== Mus musculus Crlf2 – Cytokine receptor-like factor 2 ==

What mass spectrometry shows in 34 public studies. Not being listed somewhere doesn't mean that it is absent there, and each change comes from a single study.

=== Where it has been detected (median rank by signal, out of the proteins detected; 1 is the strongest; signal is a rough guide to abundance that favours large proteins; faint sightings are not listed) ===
- mast cells [no. 1600 of 6600 (1 study)]
- peritoneal macrophages [no. 2600 of 6800 (1 study)]
- cerebrospinal fluid [no. 1800 of 2800 (1 study)]
- pelvis [no. 3200 of 6100 (1 study)]
- cytotoxic T cells [no. 3500 of 6800 (3 studies, 3500 to 3800)]
- bone marrow-derived macrophages [no. 3400 of 5600 (4 studies, 2400 to 3800)]
- Th17 cells [no. 3600 of 6000 (1 study)]
- femur [no. 3700 of 6200 (1 study)]
- Th2 cells [no. 4000 of 7100 (1 study)]
- cultured microglia [no. 4100 of 7000 (1 study)]
- γδT17 cells [no. 4000 of 6100 (1 study)]
- CD8 T cells [no. 4200 of 6800 (2 studies, 4100 to 4300)]
- glomerulus [no. 4100 of 6300 (1 study)]
- B cells [no. 4200 of 6000 (1 study)]
- forearm bone [no. 4300 of 6400 (1 study)]
- CD4+ T cells [no. 4700 of 7100 (1 study)]
- spleen [no. 5700 of 8300 (1 study)]

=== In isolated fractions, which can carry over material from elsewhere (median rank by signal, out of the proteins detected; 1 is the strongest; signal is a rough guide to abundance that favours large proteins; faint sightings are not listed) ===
- M1 myeloid leukemia cells, cell surface [no. 220 of 990 (1 study)]
- bone marrow-derived macrophages, phagosomes [no. 620 of 2100 (1 study)]
- bone marrow, membranes [no. 2000 of 8500 (1 study)]

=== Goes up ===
- primary B cells from mouse lymph nodes | MYCi361 vs untreated, both activated | 1.8x (n=3)
- primary CD4+ T cells from mice transduced with an empty vector | CD3/CD28 activation for 24 h vs non-stimulated, empty vector | 1.9x (n=4)
- primary CD4+ T cells from mice transduced with an empty vector | CD3/CD28 activation for 48 h vs non-stimulated, empty vector | 1.9x (n=4)
- CD8+ T cells from wild-type mice | CD3/CD28 stimulation for 48 h vs not stimulated, Foxk1 knockout | 3x (n=4)
- cell-surface proteins captured from mouse M1 myeloid leukemia cells | MARCH1 overexpression vs control vector | 1.5x (n=5)
- macrophages differentiated in culture from mouse Hoxb8 progenitors with M-CSF | LPS (100 ng/ml, 24 h) vs untrained | 1.9x (n=4)
- macrophages differentiated in culture from mouse Hoxb8 progenitors with M-CSF | poly(I:C) (10 µg/ml, 24 h) vs untrained | 2.1x (n=4)
- cultured primary mouse mast cells | IL-4 vs untreated | 1.5x (n=4)
- cultured primary mouse mast cells | IgE and IL-4 vs untreated | 1.6x (n=4)
- cultured primary mouse mast cells | IL-4 and IL-33 vs untreated | 1.8x (n=4)
- MutuDC dendritic cell line from mouse | bafilomycin A1 vs mock | 7x (n=3)

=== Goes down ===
- secreted proteins in concentrated culture supernatant of mouse 9091 pancreatic cancer cells | trametinib plus nintedanib (7 days) vs untreated | 6.6x (n=3)
- primary B cells from mouse lymph nodes, activated in culture | LPS + IL-4 stimulation vs naive | 2.2x (n=3)
- splenic CD23+ B cells from mice, purified and stimulated in vitro | TLR9 ligand added vs none, in wild-type B cells stimulated with anti-IgM and anti-CD40 | 2.2x (n=4)
- splenic CD23+ B cells from mice, purified and stimulated in vitro | TLR9 ligand added vs none, in Rock1 knockout B cells stimulated with anti-IgM and anti-CD40 | 2.1x (n=4)
- bone marrow-derived macrophages differentiated in vitro with M-CSF from C57BL/6J mice | LPS plus dexamethasone vs LPS alone (24 h) | 1.6x (n=4)
- Lin-negative leukemia stem cells sorted from spleens of leukemic mice | Slc6a6 (TauT) knockout vs wild type | 2x (n=5)
- primary hepatocytes isolated from liver of adult male C57BL/6NTac mice and 2D-cultured vs liver of adult male C57BL/6NTac mice | 24 h 2D culture of primary hepatocytes vs whole liver | quantified only in Liver (n=8)

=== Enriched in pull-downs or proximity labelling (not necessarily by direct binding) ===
- anti-HA lysosome immunoprecipitates from mouse Neuro-2a neuroblastoma cells | TMEM192-3xHA anti-HA LysoIP vs untagged background, cells expressing human APOE3 | 350x (n=3)

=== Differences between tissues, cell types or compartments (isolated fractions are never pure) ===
- Mus musculus T-cell blasts | TIS vs parental cell lysate | quantified only in CD4 TIS (n=3)
- Mus musculus T-cell blasts | exosomes vs parental cell lysate | quantified only in CD4 exosomes (n=3)
- Mus musculus T-cell blasts | TIS vs parental cell lysate | quantified only in CD8 TIS (n=3)
- Mus musculus T-cell blasts | exosomes vs parental cell lysate | quantified only in CD8 exosomes (n=3)